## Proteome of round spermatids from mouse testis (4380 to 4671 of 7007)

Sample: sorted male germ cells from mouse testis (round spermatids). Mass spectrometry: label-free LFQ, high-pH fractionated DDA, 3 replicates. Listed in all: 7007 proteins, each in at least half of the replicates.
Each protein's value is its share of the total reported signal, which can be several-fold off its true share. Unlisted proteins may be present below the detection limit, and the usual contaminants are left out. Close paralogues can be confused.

Rank	Gene name	Description	Abundance (ppm)	Seen in
4380	Dyrk1a	Dual specificity tyrosine-phosphorylation-regulated kinase 1A	9.3	3/3
4381	Pramel1	Preferentially expressed antigen in melanoma-like protein 1	9.3	3/3
4382	Zbtb3	Zinc finger and BTB domain-containing protein 3	9.3	3/3
4383	Znf593	Zinc finger protein 593	9.3	3/3
4384	Mrps17	Small ribosomal subunit protein uS17m	9.3	3/3
4385	Ank2	Ankyrin-2	9.2	3/3
4386	Slc16a1	Monocarboxylate transporter 1	9.2	3/3
4387	Sh3bgrl2	SH3 domain-binding glutamic acid-rich-like protein 2	9.2	3/3
4388	Tsr1	Pre-rRNA-processing protein TSR1 homolog	9.2	3/3
4389	Ckap2l	Cytoskeleton-associated protein 2-like	9.2	3/3
4390	Immp1l	Mitochondrial inner membrane protease subunit 1	9.2	3/3
4391	Dmac1	Distal membrane-arm assembly complex protein 1	9.2	3/3
4392	Sytl4	Synaptotagmin-like protein 4	9.2	3/3
4393	Agbl4	Cytosolic carboxypeptidase 6	9.2	3/3
4394	Dmc1	Meiotic recombination protein DMC1/LIM15 homolog	9.2	3/3
4395	Dsp	Desmoplakin	9.2	3/3
4396	Ttf2	Transcription termination factor 2	9.2	3/3
4397	Ptp4a2	Protein tyrosine phosphatase type IVA 2	9.2	3/3
4398	Marchf5	E3 ubiquitin-protein ligase MARCHF5	9.1	3/3
4399	Stx2	Syntaxin-2	9.1	3/3
4400	Anapc7	Anaphase-promoting complex subunit 7	9.1	3/3
4401	Trappc10	Trafficking protein particle complex subunit 10	9.1	3/3
4402	Mis18bp1	Mis18-binding protein 1	9.1	3/3
4403	Trmt61a	tRNA (adenine(58)-N(1))-methyltransferase catalytic subunit TRMT61A	9.1	3/3
4404	Med30	Mediator of RNA polymerase II transcription subunit 30	9.1	3/3
4405	Tbc1d2	TBC1 domain family member 2A	9.1	3/3
4406	Fmo5	Flavin-containing monooxygenase 5	9.1	3/3
4407	Mcrs1	Microspherule protein 1	9.1	3/3
4408	Acad8	Isobutyryl-CoA dehydrogenase, mitochondrial	9.1	3/3
4409	Brcc3dc	Lys-63-specific deubiquitinase BRCC36-like	9.1	3/3
4410	Ncoa2	Nuclear receptor coactivator 2	9.1	3/3
4411	Noc4l	Nucleolar complex protein 4 homolog	9.1	3/3
4412	Sipa1l2	Signal-induced proliferation-associated 1-like protein 2	9	3/3
4413	Mthfd1l	Monofunctional C1-tetrahydrofolate synthase, mitochondrial	9	3/3
4414	Senp2	Sentrin-specific protease 2	9	3/3
4415	Plbd1	Phospholipase B-like 1	9	3/3
4416	Brat1	Integrator complex assembly factor BRAT1	9	3/3
4417	Mak	Serine/threonine-protein kinase MAK	9	3/3
4418	Metap1d	Methionine aminopeptidase 1D, mitochondrial	9	3/3
4419	Rwdd2a	RWD domain-containing protein 2A	9	3/3
4420	Igf2r	Cation-independent mannose-6-phosphate receptor	9	3/3
4421	Acox1	Peroxisomal acyl-coenzyme A oxidase 1	9	3/3
4422	Wdr74	WD repeat-containing protein 74	9	3/3
4423	Mlycd	Malonyl-CoA decarboxylase, mitochondrial	9	3/3
4424	Mvb12a	Multivesicular body subunit 12A	9	3/3
4425	Get1	Guided entry of tail-anchored proteins factor 1	8.9	3/3
4426	Alg11	GDP-Man:Man(3)GlcNAc(2)-PP-Dol alpha-1,2-mannosyltransferase	8.9	3/3
4427	Snx13	Sorting nexin-13	8.9	3/3
4428	Dsn1	Kinetochore-associated protein DSN1 homolog	8.9	3/3
4429	Fabp5	Fatty acid-binding protein 5	8.9	3/3
4430	Alcam	CD166 antigen	8.9	3/3
4431	Wdr45b	WD repeat domain phosphoinositide-interacting protein 3	8.9	3/3
4432	Tor1aip2	Torsin-1A-interacting protein 2	8.9	3/3
4433	Gpx1	Glutathione peroxidase 1	8.9	3/3
4434	Inpp5b	Type II inositol 1,4,5-trisphosphate 5-phosphatase	8.9	3/3
4435	Psmg4	Proteasome assembly chaperone 4	8.9	3/3
4436	Ttc17	Tetratricopeptide repeat protein 17	8.8	3/3
4437	Commd2	COMM domain-containing protein 2	8.8	3/3
4438	Cbll1	E3 ubiquitin-protein ligase Hakai	8.8	3/3
4439	Chp1	Calcineurin B homologous protein 1	8.8	3/3
4440	Paox	Peroxisomal N(1)-acetyl-spermine/spermidine oxidase	8.8	3/3
4441	Mrpl50	Large ribosomal subunit protein mL50	8.8	3/3
4442	Wdr55	WD repeat-containing protein 55	8.8	3/3
4443	Dicer1	Endoribonuclease Dicer	8.8	3/3
4444	Nrf1	Nuclear respiratory factor 1	8.8	3/3
4445	Ezh2	Histone-lysine N-methyltransferase EZH2	8.8	3/3
4446	Cadm1	Cell adhesion molecule 1	8.8	3/3
4447	Actr6	Actin-related protein 6	8.8	3/3
4448	Hycc1	Hyccin	8.8	3/3
4449	Tor1a	Torsin-1A	8.8	3/3
4450	Utp6	U3 small nucleolar RNA-associated protein 6 homolog	8.8	3/3
4451	Xiap	E3 ubiquitin-protein ligase XIAP	8.8	3/3
4452	Arfrp1	ADP-ribosylation factor-related protein 1	8.7	3/3
4453	Plin3	Perilipin-3	8.7	3/3
4454	Uck1	Uridine-cytidine kinase 1	8.7	3/3
4455	Med15	Mediator of RNA polymerase II transcription subunit 15	8.7	3/3
4456	Msh3	DNA mismatch repair protein Msh3	8.7	3/3
4457	Mtbp	Mdm2-binding protein	8.7	3/3
4458	Man2a2	Alpha-mannosidase 2x	8.7	3/3
4459	Sgf29	SAGA-associated factor 29	8.7	3/3
4460	Hemk2	Methyltransferase HEMK2	8.7	3/3
4461	Ccdc42	Coiled-coil domain-containing protein 42	8.7	3/3
4462	Mrps5	Small ribosomal subunit protein uS5m	8.7	3/3
4463	Arid4b	AT-rich interactive domain-containing protein 4B	8.7	3/3
4464	Carnmt1	Carnosine N-methyltransferase	8.7	3/3
4465	Smoktcr	Sperm motility kinase Tcr mutant form	8.6	3/3
4466	Mrps15	Small ribosomal subunit protein uS15m	8.6	3/3
4467	Poli	DNA polymerase iota	8.6	3/3
4468	Pudp	Pseudouridine-5'-phosphatase	8.6	3/3
4469	Sppl2c	Signal peptide peptidase-like 2C	8.6	3/3
4470	Mrpl14	Large ribosomal subunit protein uL14m	8.6	3/3
4471	Rbm15b	Putative RNA-binding protein 15B	8.6	3/3
4472	Rmdn1	Regulator of microtubule dynamics protein 1	8.6	3/3
4473	Cnot6	CCR4-NOT transcription complex subunit 6	8.6	3/3
4474	Fbrs	Probable fibrosin-1	8.6	3/3
4475	Mtfr2	Mitochondrial fission regulator 2	8.6	3/3
4476	Pcdh15	Protocadherin-15	8.6	3/3
4477	Scamp3	Secretory carrier-associated membrane protein 3	8.6	3/3
4478	Tp53rkb	EKC/KEOPS complex subunit Tp53rkb	8.5	3/3
4479	Spout1	28S rRNA (uridine-N(3))-methyltransferase	8.5	3/3
4480	Prmt9	Protein arginine N-methyltransferase 9	8.5	3/3
4481	Arhgap17	Rho GTPase-activating protein 17	8.5	3/3
4482	Stambpl1	AMSH-like protease	8.5	3/3
4483	Mgll	Monoglyceride lipase	8.5	3/3
4484	Rnf216	E3 ubiquitin-protein ligase RNF216	8.5	3/3
4485	Ankrd49	Ankyrin repeat domain-containing protein 49	8.5	3/3
4486	Cask	Peripheral plasma membrane protein CASK	8.5	3/3
4487	Cox16	Cytochrome c oxidase assembly protein COX16 homolog, mitochondrial	8.5	2/3
4488	Ctsa	Lysosomal protective protein	8.5	3/3
4489	Prkab2	5'-AMP-activated protein kinase subunit beta-2	8.5	3/3
4490	Wnk2	Serine/threonine-protein kinase WNK2	8.5	3/3
4491	Ap4m1	AP-4 complex subunit mu-1	8.5	3/3
4492	Tatdn1	Deoxyribonuclease TATDN1	8.4	3/3
4493	Fkbp15	FK506-binding protein 15	8.4	3/3
4494	Pals1	Protein PALS1	8.4	3/3
4495	Wdr44	WD repeat-containing protein 44	8.4	3/3
4496	Emd	Emerin	8.4	3/3
4497	Nle1	Notchless protein homolog 1	8.4	3/3
4498	Mthfsd	Methenyltetrahydrofolate synthase domain-containing protein	8.4	3/3
4499	Nrde2	Nuclear exosome regulator NRDE2	8.4	3/3
4500	Gpatch2	G patch domain-containing protein 2	8.4	3/3
4501	Fuca1	Tissue alpha-L-fucosidase	8.4	3/3
4502	Cdc27	Cell division cycle protein 27 homolog	8.4	3/3
4503	Rbbp7	Histone-binding protein RBBP7	8.4	3/3
4504	Ccdc91	Coiled-coil domain-containing protein 91	8.4	3/3
4505	Zbtb8os	Protein archease	8.4	3/3
4506	Wdr4	tRNA (guanine-N(7)-)-methyltransferase non-catalytic subunit WDR4	8.4	3/3
4507	Cfap221	Cilia- and flagella-associated protein 221	8.4	3/3
4508	Snrnp48	U11/U12 small nuclear ribonucleoprotein 48 kDa protein	8.4	3/3
4509	Ube2e1	Ubiquitin-conjugating enzyme E2 E1	8.3	3/3
4510	Nhej1	Non-homologous end-joining factor 1	8.3	3/3
4511	Rcor2	REST corepressor 2	8.3	3/3
4512	Trappc2	Trafficking protein particle complex subunit 2	8.3	3/3
4513	Pno1	RNA-binding protein PNO1	8.3	3/3
4514	Cdkal1	Threonylcarbamoyladenosine tRNA methylthiotransferase	8.3	3/3
4515	Tango2	Transport and Golgi organization 2 homolog	8.3	3/3
4516	Mrps28	Small ribosomal subunit protein bS1m	8.3	3/3
4517	Tom1l2	TOM1-like protein 2	8.3	3/3
4518	Lasp1	LIM and SH3 domain protein 1	8.2	3/3
4519	Rragc	Ras-related GTP-binding protein C	8.2	3/3
4520	Ten1	CST complex subunit TEN1	8.2	3/3
4521	Lrch3	DISP complex protein LRCH3	8.2	3/3
4522	Med9	Mediator of RNA polymerase II transcription subunit 9	8.2	3/3
4523	Polr1g	DNA-directed RNA polymerase I subunit RPA34	8.2	3/3
4524	Ubl3	Ubiquitin-like protein 3	8.2	3/3
4525	Rabl6	Rab-like protein 6	8.2	3/3
4526	Ubtd2	Ubiquitin domain-containing protein 2	8.2	3/3
4527	Ccdc22	Coiled-coil domain-containing protein 22	8.2	3/3
4528	Ctcf	Transcriptional repressor CTCF	8.2	3/3
4529	Ss18	Protein SSXT	8.2	3/3
4530	Katnal2	Katanin p60 ATPase-containing subunit A-like 2	8.2	3/3
4531	Fam193a	Protein FAM193A	8.1	3/3
4532	Ovca2	Esterase OVCA2	8.1	3/3
4533	Dhps	Deoxyhypusine synthase	8.1	3/3
4534	Eapp	E2F-associated phosphoprotein	8.1	3/3
4535	Pwp2	Periodic tryptophan protein 2 homolog	8.1	3/3
4536	Phf6	PHD finger protein 6	8.1	3/3
4537	Q8BPC6	Probable isocitrate dehydrogenase [NAD] gamma 2, mitochondrial	8.1	3/3
4538	Map2k3	Dual specificity mitogen-activated protein kinase kinase 3	8.1	3/3
4539	Dtd2	D-aminoacyl-tRNA deacylase 2	8.1	3/3
4540	Ambra1	Activating molecule in BECN1-regulated autophagy protein 1	8.1	3/3
4541	Ino80c	INO80 complex subunit C	8.1	3/3
4542	Wbp2nl	Postacrosomal sheath WW domain-binding protein	8.1	3/3
4543	Stx6	Syntaxin-6	8.1	3/3
4544	Sort1	Sortilin	8.1	3/3
4545	Ggact	Gamma-glutamylaminecyclotransferase	8.1	3/3
4546	Sac3d1	SAC3 domain-containing protein 1	8.1	3/3
4547	Asph	Aspartyl/asparaginyl beta-hydroxylase	8	3/3
4548	Sh3glb2	Endophilin-B2	8	3/3
4549	Tti1	TELO2-interacting protein 1 homolog	8	3/3
4550	Sesn3	Sestrin-3	8	3/3
4551	Adat3	Probable inactive tRNA-specific adenosine deaminase-like protein 3	8	3/3
4552	Ephx1	Epoxide hydrolase 1	8	3/3
4553	Ddx51	ATP-dependent RNA helicase DDX51	8	3/3
4554	Mrpl58	Large ribosomal subunit protein mL62	8	3/3
4555	Plcb3	1-phosphatidylinositol 4,5-bisphosphate phosphodiesterase beta-3	8	3/3
4556	Spam1	Hyaluronidase PH-20	8	3/3
4557	Rnaseh2a	Ribonuclease H2 subunit A	8	3/3
4558	Rexo4	RNA exonuclease 4	8	3/3
4559	Spef1	Sperm flagellar protein 1	8	3/3
4560	Mrpl53	Large ribosomal subunit protein mL53	8	3/3
4561	Stk38l	Serine/threonine-protein kinase 38-like	8	3/3
4562	Inpp1	Inositol polyphosphate 1-phosphatase	8	3/3
4563	Septin5	Septin-5	8	3/3
4564	Spef2	Sperm flagellar protein 2	8	3/3
4565	Rabac1	Prenylated Rab acceptor protein 1	8	3/3
4566	Rab43	Ras-related protein Rab-43	8	3/3
4567	Mbtd1	MBT domain-containing protein 1	8	3/3
4568	Rbbp9	Serine hydrolase RBBP9	8	3/3
4569	Cpap	Centrosomal P4.1-associated protein	8	3/3
4570	Otud7b	OTU domain-containing protein 7B	7.9	3/3
4571	Polr2f	DNA-directed RNA polymerases I, II, and III subunit RPABC2	7.9	3/3
4572	Prdx3	Thioredoxin-dependent peroxide reductase, mitochondrial	7.9	3/3
4573	Sel1l2	Protein sel-1 homolog 2	7.9	3/3
4574	Cmss1	Protein CMSS1	7.9	3/3
4575	Mib2	E3 ubiquitin-protein ligase MIB2	7.9	3/3
4576	Slc22a16	Solute carrier family 22 member 16	7.9	3/3
4577	Crk	Adapter molecule crk	7.9	3/3
4578	Ncdn	Neurochondrin	7.9	3/3
4579	Prm3	Protamine-3	7.9	3/3
4580	Pou2f1	POU domain, class 2, transcription factor 1	7.9	3/3
4581	Ogfod3	2-oxoglutarate and iron-dependent oxygenase domain-containing protein 3	7.9	3/3
4582	Timm8a1	Mitochondrial import inner membrane translocase subunit Tim8 A	7.9	3/3
4583	Cactin	Splicing factor Cactin	7.9	3/3
4584	Scyl3	Protein-associating with the carboxyl-terminal domain of ezrin	7.9	3/3
4585	Cep76	Centrosomal protein of 76 kDa	7.9	3/3
4586	Arl14ep	ARL14 effector protein	7.9	3/3
4587	Cenpn	Centromere protein N	7.9	3/3
4588	Tdp2	Tyrosyl-DNA phosphodiesterase 2	7.9	3/3
4589	Atp11c	Phospholipid-transporting ATPase 11C	7.9	3/3
4590	Galnt7	N-acetylgalactosaminyltransferase 7	7.8	3/3
4591	Fgfr1op2	FGFR1 oncogene partner 2 homolog	7.8	3/3
4592	Pwp1	Periodic tryptophan protein 1 homolog	7.8	3/3
4593	Poc5	Centrosomal protein POC5	7.8	3/3
4594	Sdhd	Succinate dehydrogenase [ubiquinone] cytochrome b small subunit, mitochondrial	7.8	3/3
4595	Miga1	Mitoguardin 1	7.8	3/3
4596	Gapdhs	Glyceraldehyde-3-phosphate dehydrogenase, testis-specific	7.8	3/3
4597	Ntan1	Protein N-terminal asparagine amidohydrolase	7.8	3/3
4598	Rpf2	Ribosome production factor 2 homolog	7.8	3/3
4599	Kin	DNA/RNA-binding protein KIN17	7.8	3/3
4600	Usp3	Ubiquitin carboxyl-terminal hydrolase 3	7.8	3/3
4601	Terb1	Telomere repeats-binding bouquet formation protein 1	7.8	3/3
4602	Vps41	Vacuolar protein sorting-associated protein 41 homolog	7.8	3/3
4603	Cnbd2	Cyclic nucleotide-binding domain-containing protein 2	7.8	3/3
4604	Dph1	2-(3-amino-3-carboxypropyl)histidine synthase subunit 1	7.8	3/3
4605	Dnajc5	DnaJ homolog subfamily C member 5	7.8	3/3
4606	Gemin6	Gem-associated protein 6	7.8	3/3
4607	Mroh2a	Maestro heat-like repeat-containing protein family member 2A	7.7	3/3
4608	Ring1	E3 ubiquitin-protein ligase RING1	7.7	3/3
4609	Ddx3y	ATP-dependent RNA helicase DDX3Y	7.7	3/3
4610	Hmces	Abasic site processing protein HMCES	7.7	3/3
4611	Mrpl20	Large ribosomal subunit protein bL20m	7.7	3/3
4612	Dtx3	Probable E3 ubiquitin-protein ligase DTX3	7.7	3/3
4613	Cpeb4	Cytoplasmic polyadenylation element-binding protein 4	7.7	3/3
4614	Ppp1r12b	Protein phosphatase 1 regulatory subunit 12B	7.7	3/3
4615	Akt3	RAC-gamma serine/threonine-protein kinase	7.7	3/3
4616	Q9D1Z2	Uncharacterized protein C11orf91 homolog	7.7	3/3
4617	Shprh	E3 ubiquitin-protein ligase SHPRH	7.7	3/3
4618	Efcab7	EF-hand calcium-binding domain-containing protein 7	7.7	3/3
4619	Ccdc93	Coiled-coil domain-containing protein 93	7.7	3/3
4620	Polr1b	DNA-directed RNA polymerase I subunit RPA2	7.7	3/3
4621	Polr1a	DNA-directed RNA polymerase I subunit RPA1	7.7	3/3
4622	Hmgn5	High mobility group nucleosome-binding domain-containing protein 5	7.7	3/3
4623	Eef1akmt1	EEF1A lysine methyltransferase 1	7.7	3/3
4624	B4galnt1	Beta-1,4 N-acetylgalactosaminyltransferase 1	7.7	3/3
4625	Zfyve19	Abscission/NoCut checkpoint regulator	7.7	3/3
4626	Ecd	Protein ecdysoneless homolog	7.7	3/3
4627	Glcci1	Glucocorticoid-induced transcript 1 protein	7.7	3/3
4628	Ago4	Protein argonaute-4	7.7	3/3
4629	Cst3	Cystatin-C	7.6	3/3
4630	Prim1	DNA primase small subunit	7.6	3/3
4631	Tatdn3	Putative deoxyribonuclease TATDN3	7.6	3/3
4632	Alg13	UDP-N-acetylglucosamine transferase subunit ALG13	7.6	3/3
4633	Atg101	Autophagy-related protein 101	7.6	3/3
4634	Maz	Myc-associated zinc finger protein	7.6	3/3
4635	Mon1b	Vacuolar fusion protein MON1 homolog B	7.6	3/3
4636	Pnldc1	Poly(A)-specific ribonuclease PNLDC1	7.6	3/3
4637	Kif21b	Kinesin-like protein KIF21B	7.6	3/3
4638	Naa16	N-alpha-acetyltransferase 16, NatA auxiliary subunit	7.5	3/3
4639	Gle1	mRNA export factor GLE1	7.5	3/3
4640	Q9CRW3	UPF0538 protein C2orf76 homolog	7.5	3/3
4641	B9d1	B9 domain-containing protein 1	7.5	3/3
4642	Col6a1	Collagen alpha-1(VI) chain	7.5	3/3
4643	Mrps16	Small ribosomal subunit protein bS16m	7.5	3/3
4644	Sh3kbp1	SH3 domain-containing kinase-binding protein 1	7.5	3/3
4645	Cwc25	Pre-mRNA-splicing factor CWC25 homolog	7.5	3/3
4646	Adck1	AarF domain-containing protein kinase 1	7.5	3/3
4647	Commd3	COMM domain-containing protein 3	7.5	3/3
4648	Cebpz	CCAAT/enhancer-binding protein zeta	7.5	3/3
4649	Pdcd2	Programmed cell death protein 2	7.5	3/3
4650	Llph	Protein LLP homolog	7.5	3/3
4651	Cpa5/Cpa1	Carboxypeptidase A5	7.5	3/3
4652	Map2k1	Dual specificity mitogen-activated protein kinase kinase 1	7.5	3/3
4653	Prkrip1	PRKR-interacting protein 1	7.5	3/3
4654	Polr1e	DNA-directed RNA polymerase I subunit RPA49	7.5	3/3
4655	Catsperg1	Cation channel sperm-associated protein subunit gamma 1	7.4	3/3
4656	Pdcd7	Programmed cell death protein 7	7.4	3/3
4657	Actrt3	Actin-related protein T3	7.4	3/3
4658	Mrpl4	Large ribosomal subunit protein uL4m	7.4	3/3
4659	Irf3	Interferon regulatory factor 3	7.4	3/3
4660	Chct1	CHD1 helical C-terminal domain containing protein 1	7.4	3/3
4661	Znf768	Zinc finger protein 768	7.4	3/3
4662	Pnpla8	Calcium-independent phospholipase A2-gamma	7.4	3/3
4663	Creb1	Cyclic AMP-responsive element-binding protein 1	7.4	3/3
4664	Rgs22	Regulator of G-protein signaling 22	7.4	3/3
4665	Kcnmb4	Calcium-activated potassium channel subunit beta-4	7.4	3/3
4666	Ngdn	Neuroguidin	7.4	3/3
4667	Nbea	Neurobeachin	7.4	3/3
4668	Vma21	Vacuolar ATPase assembly integral membrane protein Vma21	7.4	3/3
4669	Phykpl	5-phosphohydroxy-L-lysine phospho-lyase	7.4	3/3
4670	Carm1	Histone-arginine methyltransferase CARM1	7.4	3/3
4671	Sec22a	Vesicle-trafficking protein SEC22a	7.4	3/3